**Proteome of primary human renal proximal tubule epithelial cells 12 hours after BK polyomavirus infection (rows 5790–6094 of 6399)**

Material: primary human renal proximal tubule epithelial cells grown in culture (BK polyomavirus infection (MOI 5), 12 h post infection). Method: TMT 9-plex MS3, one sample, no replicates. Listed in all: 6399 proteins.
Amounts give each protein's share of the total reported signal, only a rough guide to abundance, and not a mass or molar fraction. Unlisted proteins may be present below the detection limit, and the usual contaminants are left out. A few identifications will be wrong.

CIAO1 [O76071]: 11 ppm; GMNN [O75496]: 11 ppm; PROS1 [P07225]: 11 ppm; METTL14 [Q9HCE5]: 11 ppm; JPH1 [Q9HDC5]: 11 ppm; LDLRAP1 [Q5SW96]: 11 ppm; SPATA18 [Q8TC71]: 11 ppm; SCPEP1 [Q9HB40]: 11 ppm; GLB1L [Q6UWU2]: 11 ppm; GPATCH2 [Q9NW75]: 11 ppm; SENP2 [Q9HC62]: 11 ppm; DLGAP1 [O14490]: 11 ppm; GRB14 [Q14449]: 11 ppm; PLEKHA3 [Q9HB20]: 11 ppm; EDRF1 [Q3B7T1]: 11 ppm; DOCK6 [Q96HP0]: 11 ppm; PUS7 [Q96PZ0]: 11 ppm; CASC3 [O15234]: 11 ppm; SSH2 [F5H527]: 11 ppm; TRAF6 [Q9Y4K3]: 11 ppm; TFE3 [P19532]: 11 ppm.
TTI2 [Q6NXR4]: 11 ppm; ERCC1 [P07992]: 11 ppm; LRMDA [Q9H2I8]: 11 ppm; LARP1B [Q659C4]: 11 ppm; ZNF462 [Q96JM2]: 11 ppm; RARS2 [Q5T160]: 11 ppm; KMT2C [Q8NEZ4]: 11 ppm; PLCL2 [Q9UPR0]: 11 ppm; ELF1 [P32519]: 11 ppm; GIGYF1 [O75420]: 11 ppm; SDC3 [O75056]: 11 ppm; C11orf98 [E9PRG8]: 11 ppm; MLLT6 [P55198]: 11 ppm; RRAGB [Q5VZM2]: 11 ppm; VAMP5 [O95183]: 11 ppm; NUDT3 [O95989]: 11 ppm; DAAM1 [Q9Y4D1]: 11 ppm; CAMSAP3 [Q9P1Y5]: 11 ppm; SC5D [O75845]: 11 ppm; VAV3 [Q9UKW4]: 11 ppm; CLTCL1 [P53675]: 11 ppm.
CEP350 [Q5VT06]: 11 ppm; MCFD2 [Q8NI22]: 11 ppm; PALM3 [A6NDB9]: 10 ppm; RANBP10 [R4GMX8]: 10 ppm; AJUBA [Q96IF1]: 10 ppm; TINF2 [Q9BSI4]: 10 ppm; KDM3A [Q9Y4C1]: 10 ppm; CASP10 [Q92851]: 10 ppm; LYRM7 [Q5U5X0]: 10 ppm; PALMD [Q9NP74]: 10 ppm; MED27 [Q6P2C8]: 10 ppm; TTC17 [Q96AE7]: 10 ppm; ZMIZ1 [Q9ULJ6]: 10 ppm; SNX13 [Q9Y5W8]: 10 ppm; MAPK7 [Q13164]: 10 ppm; FBXW5 [Q969U6]: 10 ppm; SH3YL1 [Q96HL8]: 10 ppm; RASSF4 [Q9H2L5]: 10 ppm; IRF9 [Q00978]: 10 ppm; AGPAT1 [Q99943]: 10 ppm; MEGF8 [Q7Z7M0]: 10 ppm.
SLC29A1 [Q99808]: 10 ppm; ASXL2 [Q76L83]: 10 ppm; ZFYVE9 [O95405]: 10 ppm; ACOX3 [O15254]: 10 ppm; RNF2 [Q99496]: 10 ppm; ADPRH [P54922]: 10 ppm; THEM4 [Q5T1C6]: 10 ppm; R3HDM2 [B5MCG9]: 10 ppm; LARP6 [Q9BRS8]: 10 ppm; ANP32E [Q9BTT0]: 10 ppm; PLK1 [P53350]: 10 ppm; KIF26B [Q2KJY2]: 10 ppm; WDR76 [Q9H967]: 10 ppm; CHST3 [Q7LGC8]: 10 ppm; LIN54 [Q6MZP7]: 10 ppm; TPCN1 [Q9ULQ1]: 10 ppm; ITGA7 [Q13683]: 10 ppm; KCTD5 [Q9NXV2]: 10 ppm; FBXO28 [Q9NVF7]: 10 ppm; DCAF4 [Q8WV16]: 10 ppm; EFHD1 [Q9BUP0]: 10 ppm.
PPP1R3G [B7ZBB8]: 10 ppm; PARD3B [Q8TEW8]: 10 ppm; FADD [Q13158]: 10 ppm; DCUN1D4 [Q92564]: 10 ppm; MEF2D [Q14814]: 10 ppm; PITPNM3 [Q9BZ71]: 10 ppm; RGS10 [O43665]: 10 ppm; ARAF [P10398]: 10 ppm; RNF128 [Q8TEB7]: 10 ppm; CRTC2 [Q53ET0]: 10 ppm; RASGRF2 [O14827]: 10 ppm; PLP2 [Q04941]: 10 ppm; RAB34 [P0DI83]: 10 ppm; ADAM15 [Q13444]: 10 ppm; SERAC1 [Q96JX3]: 10 ppm; TBC1D1 [Q86TI0]: 10 ppm; PAPOLG [Q9BWT3]: 10 ppm; POLR3C [Q9BUI4]: 10 ppm; PGGT1B [P53609]: 10 ppm; SMG5 [Q9UPR3]: 10 ppm; SPOCK1 [Q08629]: 10 ppm.
KBTBD4 [Q9NVX7]: 10 ppm; ADGRA3 [Q8IWK6]: 9.9 ppm; EIF1 [K7EM18]: 9.9 ppm; IP6K1 [Q92551]: 9.9 ppm; EPS8L1 [Q8TE68]: 9.9 ppm; ZFX [P17010]: 9.9 ppm; LDAH [B5MDU6]: 9.9 ppm; NRDE2 [Q9H7Z3]: 9.9 ppm; SPOUT1 [Q5T280]: 9.9 ppm; MAGI3 [Q5TCQ9]: 9.9 ppm; STAMBPL1 [Q96FJ0]: 9.9 ppm; NTAN1 [Q96AB6]: 9.9 ppm; MTERF1 [Q99551]: 9.9 ppm; TIMM17B [O60830]: 9.9 ppm; PHF1 [O43189]: 9.9 ppm; SARAF [Q96BY9]: 9.9 ppm; STAG1 [Q8WVM7]: 9.8 ppm; STAP2 [Q9UGK3]: 9.8 ppm; B4GALT4 [O60513]: 9.8 ppm; PDLIM2 [Q96JY6]: 9.8 ppm; PPP1R12B [O60237]: 9.8 ppm.
RAB28 [P51157]: 9.8 ppm; METTL15 [A6NJ78]: 9.8 ppm; CYS1 [Q717R9]: 9.8 ppm; KIAA0232 [Q92628]: 9.8 ppm; SLC27A2 [O14975]: 9.8 ppm; AS3MT [Q9HBK9]: 9.8 ppm; ZER1 [Q7Z7L7]: 9.7 ppm; TEFM [Q96QE5]: 9.7 ppm; SHB [Q15464]: 9.7 ppm; ZNF787 [Q6DD87]: 9.7 ppm; KIAA0753 [Q2KHM9]: 9.7 ppm; POLR1H [Q9P1U0]: 9.7 ppm; TOMM20 [Q15388]: 9.7 ppm; TSEN2 [Q8NCE0]: 9.7 ppm; PITHD1 [Q9GZP4]: 9.7 ppm; RTTN [Q86VV8]: 9.6 ppm; ERICH1 [Q86X53]: 9.6 ppm; MCL1 [Q07820]: 9.6 ppm; SASS6 [Q6UVJ0]: 9.6 ppm; C2orf49 [Q9BVC5]: 9.6 ppm; WIPI2 [Q9Y4P8]: 9.6 ppm.
PANK3 [Q9H999]: 9.6 ppm; RMC1 [Q96DM3]: 9.6 ppm; ZNF281 [Q9Y2X9]: 9.6 ppm; DMAC2L [Q99766]: 9.6 ppm; ATAT1 [Q5SQI0]: 9.5 ppm; GLMN [Q92990]: 9.5 ppm; GLIPR1 [P48060]: 9.5 ppm; ISG20 [Q96AZ6]: 9.5 ppm; SUGCT [Q9HAC7]: 9.5 ppm; PRDM2 [Q13029]: 9.5 ppm; PPP2R5A [Q15172]: 9.5 ppm; CNRIP1 [Q96F85]: 9.4 ppm; LRWD1 [Q9UFC0]: 9.4 ppm; KIAA1549 [Q9HCM3]: 9.4 ppm; METTL17 [Q9H7H0]: 9.4 ppm; POM121 [Q96HA1]: 9.4 ppm; MGAT4B [Q9UQ53]: 9.4 ppm; BTN2A1 [Q7KYR7]: 9.4 ppm; CPNE2 [Q96FN4]: 9.4 ppm; CD70 [P32970]: 9.3 ppm; TUSC3 [Q13454]: 9.3 ppm.
PROSER1 [Q86XN7]: 9.3 ppm; KLHL22 [Q53GT1]: 9.3 ppm; GZF1 [Q9H116]: 9.3 ppm; CCDC12 [J3KR35]: 9.3 ppm; ANAPC4 [Q9UJX5]: 9.2 ppm; NAA30 [Q147X3]: 9.2 ppm; ARID4B [Q4LE39]: 9.2 ppm; POLR2K [E5RGX2]: 9.2 ppm; TDRP [Q86YL5]: 9.2 ppm; FXN [Q16595]: 9.2 ppm; RAP2B [P61225]: 9.2 ppm; NSD2 [O96028]: 9.2 ppm; BLM [P54132]: 9.1 ppm; TAF6 [J3KR72]: 9.1 ppm; HELZ2 [Q9BYK8]: 9.1 ppm; ZFHX3 [Q15911]: 9.1 ppm; KATNAL1 [Q9BW62]: 9.1 ppm; STING1 [Q86WV6]: 9.1 ppm; EPM2AIP1 [Q7L775]: 9.1 ppm; HIVEP2 [P31629]: 9.1 ppm; GORAB [Q5T7V8]: 9 ppm.
ATP13A2 [Q9NQ11]: 9 ppm; INTS11 [Q5TA45]: 9 ppm; SERPINB7 [O75635]: 9 ppm; GSKIP [Q9P0R6]: 9 ppm; EPHB4 [P54760]: 9 ppm; PAPLN [O95428]: 9 ppm; FBXO11 [Q86XK2]: 9 ppm; MACROD2 [A1Z1Q3]: 9 ppm; KATNIP [O60303]: 9 ppm; MSRB2 [Q9Y3D2]: 8.9 ppm; IFIH1 [Q9BYX4]: 8.9 ppm; SAMD4A [Q9UPU9]: 8.9 ppm; CABIN1 [Q9Y6J0]: 8.9 ppm; CEP290 [J3KNF5]: 8.9 ppm; BLTP3A [Q6BDS2]: 8.9 ppm; NCOA1 [Q15788]: 8.9 ppm; SLC25A25 [Q6KCM7]: 8.8 ppm; PLEKHB2 [Q96CS7]: 8.8 ppm; EZH2 [Q15910]: 8.8 ppm; GRAMD1A [M0QZ12]: 8.8 ppm; SPAG1 [Q07617]: 8.8 ppm.
TRIM65 [Q6PJ69]: 8.8 ppm; STK11 [Q15831]: 8.8 ppm; TRMT61B [Q9BVS5]: 8.8 ppm; ELOVL5 [Q9NYP7]: 8.8 ppm; PALM [O75781]: 8.7 ppm; TLE5 [Q08117]: 8.7 ppm; PARP3 [Q9Y6F1]: 8.7 ppm; QRICH1 [Q2TAL8]: 8.7 ppm; RAB24 [Q969Q5]: 8.7 ppm; CCDC9B [Q6ZUT6]: 8.6 ppm; DIXDC1 [Q155Q3]: 8.6 ppm; TGS1 [Q96RS0]: 8.6 ppm; SULT1C2 [B4DLP0]: 8.6 ppm; CAVIN2 [O95810]: 8.6 ppm; PARP10 [E9PNI7]: 8.6 ppm; CCNA2 [P20248]: 8.6 ppm; TNFRSF12A [Q9NP84]: 8.5 ppm; CHAF1B [Q13112]: 8.5 ppm; KDM1B [Q8NB78]: 8.5 ppm; PARVB [Q9HBI1]: 8.5 ppm; SAYSD1 [Q9NPB0]: 8.5 ppm.
CHFR [Q96EP1]: 8.5 ppm; RLF [Q13129]: 8.5 ppm; AURKA [O14965]: 8.5 ppm; ZNRF2 [Q8NHG8]: 8.5 ppm; EEF1AKMT1 [Q8WVE0]: 8.5 ppm; UVRAG [Q9P2Y5]: 8.5 ppm; WHAMM [Q8TF30]: 8.5 ppm; ALKBH4 [Q9NXW9]: 8.5 ppm; LY75 [O60449]: 8.4 ppm; POC1B [Q8TC44]: 8.4 ppm; STEAP3 [Q658P3]: 8.4 ppm; MPHOSPH8 [Q99549]: 8.4 ppm; LSR [Q86X29]: 8.4 ppm; MZT2A [Q6P582]: 8.4 ppm; TIMP2 [P16035]: 8.4 ppm; ATG14 [Q6ZNE5]: 8.4 ppm; P3H3 [Q8IVL6]: 8.4 ppm; NPHP3 [Q7Z494]: 8.3 ppm; RAB5A [P20339]: 8.3 ppm; ZNF106 [Q9H2Y7]: 8.3 ppm; SHROOM3 [Q8TF72]: 8.3 ppm.
TXNL4B [Q9NX01]: 8.3 ppm; ANTXR1 [Q9H6X2]: 8.3 ppm; CDK18 [Q07002]: 8.3 ppm; PLEKHH2 [Q8IVE3]: 8.3 ppm; MAML1 [Q92585]: 8.3 ppm; BMPR2 [Q13873]: 8.3 ppm; CASP7 [P55210]: 8.3 ppm; TSPAN31 [Q12999]: 8.3 ppm; NACC2 [Q96BF6]: 8.3 ppm; STEAP1 [Q9UHE8]: 8.3 ppm; SSNA1 [O43805]: 8.2 ppm; MISP3 [Q96FF7]: 8.2 ppm; CAMKMT [Q7Z624]: 8.2 ppm; NFATC2IP [Q8NCF5]: 8.2 ppm; GAS2L3 [Q86XJ1]: 8.2 ppm; LIN9 [H0Y322]: 8.2 ppm; PRR12 [Q9ULL5]: 8.2 ppm; DTL [Q9NZJ0]: 8.2 ppm; DKK3 [F6SYF8]: 8.2 ppm; CDC40 [O60508]: 8.2 ppm; TMEM201 [Q5SNT2]: 8.2 ppm.
ZMIZ2 [Q8NF64]: 8.1 ppm; JTB [O76095]: 8.1 ppm; ARMCX5 [Q6P1M9]: 8.1 ppm; KAT14 [Q9H8E8]: 8.1 ppm; TMEM186 [Q96B77]: 8 ppm; TAPT1 [Q6NXT6]: 8 ppm; DCAF12L1 [Q5VU92]: 8 ppm; FAM120C [Q9NX05]: 8 ppm; ZFYVE21 [Q9BQ24]: 8 ppm; TMEM50A [O95807]: 8 ppm; TSPAN13 [O95857]: 7.9 ppm; DONSON [Q9NYP3]: 7.9 ppm; ALPL [P05186]: 7.9 ppm; DEPDC5 [O75140]: 7.9 ppm; WRN [Q14191]: 7.9 ppm; PABIR1 [Q96E09]: 7.9 ppm; HCFC2 [Q9Y5Z7]: 7.8 ppm; EVL [Q9UI08]: 7.8 ppm; CENPB [P07199]: 7.8 ppm; PLEKHG2 [Q9H7P9]: 7.8 ppm; RPS6KC1 [Q96S38]: 7.8 ppm.
PLA1A [Q53H76]: 7.8 ppm; SH2D4A [Q9H788]: 7.8 ppm; SFXN5 [Q8TD22]: 7.8 ppm; MED26 [O95402]: 7.8 ppm; MGAT2 [Q10469]: 7.8 ppm; PEX13 [Q92968]: 7.8 ppm; GPR143 [P51810]: 7.8 ppm; UQCC2 [Q9BRT2]: 7.8 ppm; VAMP3 [Q15836]: 7.8 ppm; MED31 [Q9Y3C7]: 7.7 ppm; ATXN1L [P0C7T5]: 7.7 ppm.